## LUC7-like 3 pre-mRNA-splicing factor (luc7l3), Danio rerio

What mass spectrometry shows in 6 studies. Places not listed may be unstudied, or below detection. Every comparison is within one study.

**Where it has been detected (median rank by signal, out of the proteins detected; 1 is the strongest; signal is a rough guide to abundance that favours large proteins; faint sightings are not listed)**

- endothelial cells — no. 1100 of 2000 (1 study)
- larval trunk — no. 2100 of 5700 (1 study)
- larva — no. 2700 of 6000 (1 study)
- ventricle — no. 3000 of 5000 (1 study)
- atrium — no. 3500 of 5300 (1 study)
- liver — no. 3600 of 5200 (1 study)
- PAC2 cells — no. 4300 of 6400 (1 study)